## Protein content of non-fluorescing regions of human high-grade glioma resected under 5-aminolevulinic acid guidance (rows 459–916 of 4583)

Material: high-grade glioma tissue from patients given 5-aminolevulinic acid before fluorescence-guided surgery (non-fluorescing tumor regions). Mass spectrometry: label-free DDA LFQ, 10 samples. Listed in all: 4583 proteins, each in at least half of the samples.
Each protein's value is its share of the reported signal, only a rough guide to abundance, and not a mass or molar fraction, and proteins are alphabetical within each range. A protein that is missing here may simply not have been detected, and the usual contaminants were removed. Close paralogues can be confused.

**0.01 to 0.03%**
- ACACA
- ACADVL
- ACOT13
- ACTR2
- ADD3
- ADH5
- AGK
- AGO2
- AHCY
- AK3
- AKR7A2
- ALDH1A1
- ALDH1L1
- ALDH1L2
- ALDH5A1
- ANK2
- ANP32A
- AP2A1
- AP2A2
- AP2B1
- AP2M1
- APEX1
- APOA2
- APOD
- APRT
- ARF4
- ARF5
- ARHGAP1
- ARHGDIB
- ARL6IP5
- ARMC6
- ARPC1A
- ARPC2
- ARPC3
- ARPC4
- ARPC5
- ASAH1
- ATIC
- ATP5F1EP2/ATP5F1E
- ATP5MK
- ATP6V1E1
- ATP6V1G2
- ATP6V1H
- BANF1
- BCAP31
- BGN
- BIN1
- BSG
- C1QC
- C3
- C4B
- CACNA2D1
- CADM2
- CADM3
- CADM4
- CALU
- CAMK2B
- CAMK2G
- CAND1
- CAPG
- CAPN2
- CAPNS1
- CAPZA1
- CAPZB
- CAT
- CBR3
- CCT2
- CCT3
- CCT4
- CCT5
- CCT6A
- CCT7
- CCT8
- CDC37
- CEND1
- CFL2
- CHMP6
- CIRBP
- CISD1
- CKAP4
- CLIC1
- CLIC4
- CLTA
- CLTB
- CNN3
- COG3
- COL5A2
- COL6A2
- COL7A1
- CORO1B
- CORO1C
- COTL1
- COX6C
- CPNE3
- CRIP2
- CROCC
- CRYZ
- CSNK2A1/CSNK2A3
- CST3
- CSTB
- CTNNA2
- CUTA
- CYB5B
- CYB5R3
- CYFIP1
- DARS1
- DBN1
- DCLK1
- DCLK2
- DCTN2
- DDAH2
- DDOST
- DDT/DDTL
- DDX1
- DDX17
- DDX39B
- DHRS7
- DHX9
- DLAT
- DLST
- DNAJA2
- DNM1
- DNM2
- DPP7
- DPYSL5
- DYNC1I2
- DYNC1LI2
- DYNLRB1
- ECH1
- EIF3E
- EIF4A1
- EIF4B
- EIF4H
- EIF5A/EIF5AL1
- ELMO1
- ELOB
- ENDOD1
- ENOPH1
- EPHX1
- ERH
- ERLIN2
- ERP29
- ETFA
- ETFB
- F2
- FABP7
- FAM120C
- FARSA
- FBXO2
- FIS1
- FKBP9
- FTH1
- FTL
- FUS
- GARS1
- GATM
- GJA1
- GLIPR2
- GLOD4
- GNA13
- GNAI1
- GNAQ
- GNAS
- GNB4
- GNG12
- GNG2
- GNG5
- GPD2
- GPX1
- GRB2
- GSPT1
- GSR
- GSTM1
- GSTM2
- GSTO1
- GTF2I
- H2AC6/H2AC25/H2AC4
- HADH
- HAPLN2
- HINT2
- HLA-B
- HNRNPDL
- HNRNPH3
- HNRNPM
- HNRNPR
- HP1BP3
- HPRT1
- HSD17B12
- HSD17B4
- HSDL2
- HSP90AB2P
- HSPA12A
- HSPA4
- HSPG2
- IDH1
- IDH3A
- IGF2BP2
- IGHG4
- IGHM
- IGKV2-30/IGKV2D-30
- IGKV3-20
- IGSF8
- ILF2
- IQGAP1
- ITGB1
- KCTD12
- KIF11
- KIF5B
- KIF5C
- KPNA4
- KPNB1
- KRAS
- LAMA5
- LAMC1
- LAMP1
- LANCL1
- LAP3
- LARP1
- LASP1
- LMNB1
- LMNB2
- MAG
- MAN2C1
- MAP1LC3B/MAP1LC3B2
- MAP2
- MAP4
- MAPRE1
- MAPRE2
- MAT2B
- ME2
- MGST3
- MTCH2
- MYL12A/MYL12B
- MYO1B
- MYO1C
- MYO5A
- NACA
- NAP1L4
- NCKAP1
- NDRG1
- NDRG4
- NDUFA4
- NDUFA5
- NDUFA8
- NDUFA9
- NDUFB10
- NDUFB9
- NDUFS1
- NDUFV1
- NECTIN1
- NEDD8
- NEFH
- NES
- NFASC
- NID1
- NID2
- NIPSNAP1
- NIPSNAP2
- NNT
- NPC2
- NPTN
- NRCAM
- NT5E
- NUP205
- NUP62
- NUTF2
- OLA1
- ORM1
- OTUB1
- PA2G4
- PABPC1
- PADI2
- PAFAH1B1
- PAFAH1B2
- PAICS
- PALM
- PARP1
- PC
- PCCB
- PCLO
- PDCD6
- PDHA1
- PDIA4
- PDXK
- PEPD
- PFKL
- PFKM
- PFKP
- PGLS
- PGM1
- PGRMC1
- PHPT1
- PLCD1
- PLIN3
- PON2
- PPA1
- PPP2CB
- PPP3CA
- PPT1
- PRKAR1A
- PRKCA
- PRPF8
- PRPS1
- PRXL2A
- PSMA2
- PSMA4
- PSMA5
- PSMA6
- PSMA7
- PSMC2
- PSMC4
- PSMC5
- PSMC6
- PTBP1
- PTGDS
- PTMS
- PTPA
- PURA
- PYGM
- QKI
- RAB11B
- RAB14
- RAB2A
- RAB5C
- RACK1
- RAD23B
- RALA
- RANBP1
- RBBP4
- RBCK1
- RCN1
- RCN2
- RDX
- REEP5
- RGS10
- RHOB
- RIDA
- RPL10A
- RPL11
- RPL12
- RPL14
- RPL18
- RPL22
- RPL3
- RPL30
- RPL31
- RPL4
- RPL7
- RPL7A
- RPL8
- RPL9
- RPLP0/RPLP0P6
- RPN1
- RPN2
- RPS10
- RPS11
- RPS12
- RPS13
- RPS15
- RPS18
- RPS19
- RPS2
- RPS20
- RPS25
- RPS28
- RPS3
- RPS3A
- RPS4X
- RPS7
- RPS8
- RUFY3
- RUVBL1
- SAR1A
- SARS1
- SCAI
- SCCPDH
- SDHA
- SDHB
- SEC13
- SEPTIN3
- SEPTIN5
- SEPTIN9
- SERPINA3
- SERPINC1
- SERPINH1
- SFXN1
- SFXN3
- SH3GL2
- SIRPA/SIRPB1
- SIRT2
- SKP1
- SLC25A12
- SLC39A10
- SLC3A2
- SLC4A4
- SNAP25
- SNAP91
- SNCA
- SND1
- SNRPD2
- SNX18
- SNX8
- SPARC
- SPTBN2
- SRP14
- SRP72
- SRP9
- SRSF1
- SRSF2
- SRSF7
- SSBP1
- STIP1
- STOM
- STX1A
- STX1B
- SUB1
- SUCLG1
- SUMO2
- SYN1
- SYN2
- SYNCRIP
- SYNE2
- SYP
- TAGLN
- TALDO1
- TBCA
- TCP1
- TGFBI
- TGM2
- TMOD2
- TMPO
- TNFAIP2
- TNFAIP8L3
- TNPO1
- TOMM70
- TPD52L2
- TPM1
- TPT1
- TRIO
- TSNAX
- TTLL12
- TTR
- TXNL1
- UBE2L3
- UBE2V2
- UFM1
- UGP2
- UQCRB
- VAMP2
- VAPA
- VAT1
- VCL
- VPS33A
- VPS35
- WARS1
- XPO1
- XRCC5
- XRCC6